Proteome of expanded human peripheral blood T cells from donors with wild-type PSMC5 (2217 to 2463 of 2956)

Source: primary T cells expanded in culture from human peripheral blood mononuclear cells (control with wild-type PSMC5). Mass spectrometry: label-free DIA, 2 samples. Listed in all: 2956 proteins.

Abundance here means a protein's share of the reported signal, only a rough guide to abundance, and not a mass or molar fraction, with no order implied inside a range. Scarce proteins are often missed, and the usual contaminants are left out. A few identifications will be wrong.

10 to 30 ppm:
Gene	Protein id	Description
AAAS	Q9NRG9	Aladin
ABCF1	Q8NE71	ATP-binding cassette sub-family F member 1
ABCF3	Q9NUQ8	ATP-binding cassette sub-family F member 3
ACAD9	Q9H845	Complex I assembly factor ACAD9, mitochondrial
ACADS	P16219	Short-chain specific acyl-CoA dehydrogenase, mitochondrial
ACO1	P21399	Cytoplasmic aconitate hydratase
ACP5	P13686	Tartrate-resistant acid phosphatase type 5
AGFG1	P52594	Arf-GAP domain and FG repeat-containing protein 1
AGL	P35573	Glycogen debranching enzyme
AK4	P27144	Adenylate kinase 4, mitochondrial
AKAP13	Q12802	A-kinase anchor protein 13
AMPD2	Q01433	AMP deaminase 2
AP2S1	P53680	AP-2 complex subunit sigma
APOBEC3B	Q9UH17	DNA dC->dU-editing enzyme APOBEC-3B
AQR	O60306	RNA helicase aquarius
ARAF	P10398	Serine/threonine-protein kinase A-Raf
ARHGAP17	Q68EM7	Rho GTPase-activating protein 17
ATG16L1	Q676U5	Autophagy-related protein 16-1
ATG4B	Q9Y4P1	Cysteine protease ATG4B
ATG7	O95352	Ubiquitin-like modifier-activating enzyme ATG7
ATL3	Q6DD88	Atlastin-3
ATP2A2	P16615	Sarcoplasmic/endoplasmic reticulum calcium ATPase 2
ATXN3	P54252	Ataxin-3
BCAP31	P51572	B-cell receptor-associated protein 31
BCL10	O95999	B-cell lymphoma/leukemia 10
BCL11B	Q9C0K0	B-cell lymphoma/leukemia 11B
BORCS8	Q96FH0	BLOC-1-related complex subunit 8
BRD4	O60885	Bromodomain-containing protein 4
C11orf68	Q9H3H3	UPF0696 protein C11orf68
C1QB	P02746	Complement C1q subcomponent subunit B
C3	P01024	Complement C3
CAMK4	Q16566	Calcium/calmodulin-dependent protein kinase type IV
CASP2	P42575	Caspase-2
CCDC47	Q96A33	PAT complex subunit CCDC47
CCM2	Q9BSQ5	Cerebral cavernous malformations 2 protein
CD2AP	Q9Y5K6	CD2-associated protein
CDK2	P24941	Cyclin-dependent kinase 2
CDKN1B	P46527	Cyclin-dependent kinase inhibitor 1B
CDKN2AIP	Q9NXV6	CDKN2A-interacting protein
CEP55	Q53EZ4	Centrosomal protein of 55 kDa
CETN2	P41208	Centrin-2
CGGBP1	Q9UFW8	CGG triplet repeat-binding protein 1
CHDH	Q8NE62	Choline dehydrogenase, mitochondrial
CHMP6	Q96FZ7	Charged multivesicular body protein 6
CHUK	O15111	Inhibitor of nuclear factor kappa-B kinase subunit alpha
CNP	P09543	2',3'-cyclic-nucleotide 3'-phosphodiesterase
COG8	Q96MW5	Conserved oligomeric Golgi complex subunit 8
COMMD5	Q9GZQ3	COMM domain-containing protein 5
COPS7B	Q9H9Q2	COP9 signalosome complex subunit 7b
CUL1	Q13616	Cullin-1
CWC22	Q9HCG8	Pre-mRNA-splicing factor CWC22 homolog
CWC27	Q6UX04	Spliceosome-associated protein CWC27 homolog
CWF19L1	Q69YN2	CWF19-like protein 1
CYLD	Q9NQC7	Ubiquitin carboxyl-terminal hydrolase CYLD
CYTIP	O60759	Cytohesin-interacting protein
DCAF8	Q5TAQ9	DDB1- and CUL4-associated factor 8
DCP1A	Q9NPI6	mRNA-decapping enzyme 1A
DDAH2	O95865	Putative hydrolase DDAH2
DDX21	Q9NR30	Nucleolar RNA helicase 2
DDX23	Q9BUQ8	Probable ATP-dependent RNA helicase DDX23
DDX3Y	O15523	ATP-dependent RNA helicase DDX3Y
DGLUCY	Q7Z3D6	D-glutamate cyclase, mitochondrial
DHRS4	Q9BTZ2	Dehydrogenase/reductase SDR family member 4
DIDO1	Q9BTC0	Death-inducer obliterator 1
DIMT1	Q9UNQ2	Dimethyladenosine transferase
DNPEP	Q9ULA0	Aspartyl aminopeptidase
DOCK10	Q96BY6	Dedicator of cytokinesis protein 10
EEA1	Q15075	Early endosome antigen 1
EED	O75530	Polycomb protein EED
EEF2K	O00418	Eukaryotic elongation factor 2 kinase
EIF2B5	Q13144	Translation initiation factor eIF2B subunit epsilon
ELAC2	Q9BQ52	Zinc phosphodiesterase ELAC protein 2
ELF1	P32519	ETS-related transcription factor Elf-1
ELMO2	Q96JJ3	Engulfment and cell motility protein 2
EMC2	Q15006	ER membrane protein complex subunit 2
ESYT2	A0FGR8	Extended synaptotagmin-2
EXOSC2	Q13868	Exosome complex component RRP4
EXOSC4	Q9NPD3	Exosome complex component RRP41
FAM114A2	Q9NRY5	Protein FAM114A2
FBXO3	Q9UK99	F-box only protein 3
FNTB	P49356	Protein farnesyltransferase subunit beta
GABPA	Q06546	GA-binding protein alpha chain
GATAD2A	Q86YP4	Transcriptional repressor p66-alpha
GATAD2B	Q8WXI9	Transcriptional repressor p66-beta
GCLC	P48506	Glutamate--cysteine ligase catalytic subunit
GGA3	Q9NZ52	ADP-ribosylation factor-binding protein GGA3
GNB1L	Q9BYB4	Guanine nucleotide-binding protein subunit beta-like protein 1
GNL1	P36915	Guanine nucleotide-binding protein-like 1
GNLY	P22749	Granulysin
GPD2	P43304	Glycerol-3-phosphate dehydrogenase, mitochondrial
GRAP	Q13588	GRB2-related adapter protein
HDLBP	Q00341	Vigilin
HEBP1	Q9NRV9	Heme-binding protein 1
HLA-C	P10321	HLA class I histocompatibility antigen, C alpha chain
HLA-E	P13747	HLA class I histocompatibility antigen, alpha chain E
HLA-F	P30511	HLA class I histocompatibility antigen, alpha chain F
HSF1	Q00613	Heat shock factor protein 1
IFT27	Q9BW83	Intraflagellar transport protein 27 homolog
IL3RA	P26951	Interleukin-3 receptor subunit alpha
INTS3	Q68E01	Integrator complex subunit 3
IRF4	Q15306	Interferon regulatory factor 4
IRGQ	Q8WZA9	Immunity-related GTPase family Q protein
ITGA5	P08648	Integrin alpha-5
KCMF1	Q9P0J7	E3 ubiquitin-protein ligase KCMF1
KDM1A	O60341	Lysine-specific histone demethylase 1A
KIFBP	Q96EK5	KIF-binding protein
LANCL2	Q9NS86	LanC-like protein 2
LUC7L	Q9NQ29	Putative RNA-binding protein Luc7-like 1
LXN	Q9BS40	Latexin
MAD1L1	Q9Y6D9	Mitotic spindle assembly checkpoint protein MAD1
MALT1	Q9UDY8	Mucosa-associated lymphoid tissue lymphoma translocation protein 1
MAPRE2	Q15555	Microtubule-associated protein RP/EB family member 2
MB21D2	Q8IYB1	Nucleotidyltransferase MB21D2
METAP2	P50579	Methionine aminopeptidase 2
MGMT	P16455	Methylated-DNA--protein-cysteine methyltransferase
MIX23	Q4VC31	Protein MIX23
MLST8	Q9BVC4	Target of rapamycin complex subunit LST8
MRPL13	Q9BYD1	Large ribosomal subunit protein uL13m
MRPL15	Q9P015	Large ribosomal subunit protein uL15m
MRPL41	Q8IXM3	Large ribosomal subunit protein mL41
MRPL43	Q8N983	Large ribosomal subunit protein mL43
MRPL46	Q9H2W6	Large ribosomal subunit protein mL46
MRPS27	Q92552	Small ribosomal subunit protein mS27
MRPS28	Q9Y2Q9	Small ribosomal subunit protein bS1m
MRTO4	Q9UKD2	mRNA turnover protein 4 homolog
MTDH	Q86UE4	Protein LYRIC
MTHFD1L	Q6UB35	Monofunctional C1-tetrahydrofolate synthase, mitochondrial
MTMR1	Q13613	Phosphatidylinositol-3-phosphate phosphatase MTMR1
MTMR14	Q8NCE2	Phosphatidylinositol-3,5-bisphosphate 3-phosphatase MTMR14
MYD88	Q99836	Myeloid differentiation primary response protein MyD88
NAT10	Q9H0A0	RNA cytidine acetyltransferase
NBEAL2	Q6ZNJ1	Neurobeachin-like protein 2
NCF2	P19878	Neutrophil cytosol factor 2
NDE1	Q9NXR1	Nuclear distribution protein nudE homolog 1
NDUFA2	O43678	NADH dehydrogenase [ubiquinone] 1 alpha subcomplex subunit 2
NDUFA9	Q16795	NADH dehydrogenase [ubiquinone] 1 alpha subcomplex subunit 9, mitochondrial
NHEJ1	Q9H9Q4	Non-homologous end-joining factor 1
NOP58	Q9Y2X3	Nucleolar protein 58
NUP214	P35658	Nuclear pore complex protein Nup214
OCIAD2	Q56VL3	OCIA domain-containing protein 2
P4HA1	P13674	Prolyl 4-hydroxylase subunit alpha-1
PABPC4	Q13310	Polyadenylate-binding protein 4
PAPOLA	P51003	Poly(A) polymerase alpha
PBXIP1	Q96AQ6	Pre-B-cell leukemia transcription factor-interacting protein 1
PDHX	O00330	Pyruvate dehydrogenase protein X component, mitochondrial
PDS5A	Q29RF7	Sister chromatid cohesion protein PDS5 homolog A
PELO	Q9BRX2	Protein pelota homolog
PGGT1B	P53609	Geranylgeranyl transferase type-1 subunit beta
PIH1D1	Q9NWS0	PIH1 domain-containing protein 1
PIP4K2C	Q8TBX8	Phosphatidylinositol 5-phosphate 4-kinase type-2 gamma
PITPNA	Q00169	Phosphatidylinositol transfer protein alpha isoform
PNISR	Q8TF01	Arginine/serine-rich protein PNISR
PNKP	Q96T60	Bifunctional polynucleotide phosphatase/kinase
PNPT1	Q8TCS8	Polyribonucleotide nucleotidyltransferase 1, mitochondrial
POFUT1	Q9H488	GDP-fucose protein O-fucosyltransferase 1
POLDIP3	Q9BY77	Polymerase delta-interacting protein 3
POLR1D	P0DPB6	DNA-directed RNA polymerases I and III subunit RPAC2
POLR2G	P62487	DNA-directed RNA polymerase II subunit RPB7
PPIG	Q13427	Peptidyl-prolyl cis-trans isomerase G
PPM1F	P49593	Protein phosphatase 1F
PPME1	Q9Y570	Protein phosphatase methylesterase 1
PRKD2	Q9BZL6	Serine/threonine-protein kinase D2
PSIP1	O75475	PC4 and SFRS1-interacting protein
PSMG2	Q969U7	Proteasome assembly chaperone 2
PTRH2	Q9Y3E5	Peptidyl-tRNA hydrolase 2, mitochondrial
PTRHD1	Q6GMV3	Putative peptidyl-tRNA hydrolase PTRHD1
PURB	Q96QR8	Transcriptional regulator protein Pur-beta
PUS1	Q9Y606	Pseudouridylate synthase 1 homolog
QTRT1	Q9BXR0	Queuine tRNA-ribosyltransferase catalytic subunit 1
RABGAP1L	Q5R372	Rab GTPase-activating protein 1-like
RABGGTB	P53611	Geranylgeranyl transferase type-2 subunit beta
RALA	P11233	Ras-related protein Ral-A
RAMAC	Q9BTL3	RNA guanine-N7 methyltransferase activating subunit
RANBP9	Q96S59	Ran-binding protein 9
RBBP9	O75884	Serine hydrolase RBBP9
RBM15	Q96T37	RNA-binding protein 15
RBM5	P52756	RNA-binding protein 5
RCN2	Q14257	Reticulocalbin-2
RFC3	P40938	Replication factor C subunit 3
RP2	O75695	Protein XRP2
RPRD2	Q5VT52	Regulation of nuclear pre-mRNA domain-containing protein 2
RPS6KA1	Q15418	Ribosomal protein S6 kinase alpha-1
RWDD4	Q6NW29	RWD domain-containing protein 4
S1PR4	O95977	Sphingosine 1-phosphate receptor 4
SAAL1	Q96ER3	Protein SAAL1
SDF4	Q9BRK5	45 kDa calcium-binding protein
SEC24A	O95486	Protein transport protein Sec24A
SERPINB8	P50452	Serpin B8
SETD3	Q86TU7	Actin-histidine N-methyltransferase
SH3GL1	Q99961	Endophilin-A2
SLAIN2	Q9P270	SLAIN motif-containing protein 2
SLC1A5	Q15758	Neutral amino acid transporter B(0)
SLC7A5	Q01650	Large neutral amino acids transporter small subunit 1
SMARCA5	O60264	SWI/SNF-related matrix-associated actin-dependent regulator of chromatin subfamily A member 5
SMNDC1	O75940	Survival of motor neuron-related-splicing factor 30
SNX18	Q96RF0	Sorting nexin-18
SNX9	Q9Y5X1	Sorting nexin-9
SOS1	Q07889	Son of sevenless homolog 1
SP140	Q13342	Nuclear body protein SP140
SRPK1	Q96SB4	SRSF protein kinase 1
SRPRA	P08240	Signal recognition particle receptor subunit alpha
STAG2	Q8N3U4	Cohesin subunit SA-2
STAM	Q92783	Signal transducing adapter molecule 1
STAMBP	O95630	STAM-binding protein
STX3	Q13277	Syntaxin-3
STX4	Q12846	Syntaxin-4
SUPT4H1	P63272	Transcription elongation factor SPT4
SYNE3	Q6ZMZ3	Nesprin-3
TCAF2	A6NFQ2	TRPM8 channel-associated factor 2
THEMIS2	Q5TEJ8	Protein THEMIS2
THOC1	Q96FV9	THO complex subunit 1
THUMPD1	Q9NXG2	THUMP domain-containing protein 1
TIMM10	P62072	Mitochondrial import inner membrane translocase subunit Tim10
TKFC	Q3LXA3	Triokinase/FMN cyclase
TLE3	Q04726	Transducin-like enhancer protein 3
TM9SF2	Q99805	Transmembrane 9 superfamily member 2
TMED8	Q6PL24	Protein TMED8
TMEM63A	O94886	Mechanosensitive cation channel TMEM63A
TNIP1	Q15025	TNFAIP3-interacting protein 1
TOX4	O94842	TOX high mobility group box family member 4
TRABD	Q9H4I3	TraB domain-containing protein
TRAPPC6B	Q86SZ2	Trafficking protein particle complex subunit 6B
TRIM65	Q6PJ69	E3 ubiquitin-protein ligase TRIM65
TRIR	Q9BQ61	Telomerase RNA component interacting RNase
TSEN15	Q8WW01	tRNA-splicing endonuclease subunit Sen15
TSFM	P43897	Elongation factor Ts, mitochondrial
UBA7	P41226	Ubiquitin-like modifier-activating enzyme 7
UBE2H	P62256	Ubiquitin-conjugating enzyme E2 H
UBE4A	Q14139	Ubiquitin conjugation factor E4 A
UBL4A	P11441	Ubiquitin-like protein 4A
UGDH	O60701	UDP-glucose 6-dehydrogenase
UNC119B	A6NIH7	Protein unc-119 homolog B
USP4	Q13107	Ubiquitin carboxyl-terminal hydrolase 4
USP8	P40818	Ubiquitin carboxyl-terminal hydrolase 8
VPS33A	Q96AX1	Vacuolar protein sorting-associated protein 33A
VPS36	Q86VN1	Vacuolar protein-sorting-associated protein 36
VRK1	Q99986	Serine/threonine-protein kinase VRK1
WAPL	Q7Z5K2	Wings apart-like protein homolog
WASHC5	Q12768	WASH complex subunit 5
WDFY1	Q8IWB7	WD repeat and FYVE domain-containing protein 1
WDHD1	O75717	WD repeat and HMG-box DNA-binding protein 1
WDR4	P57081	tRNA (guanine-N(7)-)-methyltransferase non-catalytic subunit WDR4
XRCC4	Q13426	DNA repair protein XRCC4
YTHDF2	Q9Y5A9	YTH domain-containing family protein 2
ZC3H14	Q6PJT7	Zinc finger CCCH domain-containing protein 14
ZNF326	Q5BKZ1	DBIRD complex subunit ZNF326
ZW10	O43264	Centromere/kinetochore protein zw10 homolog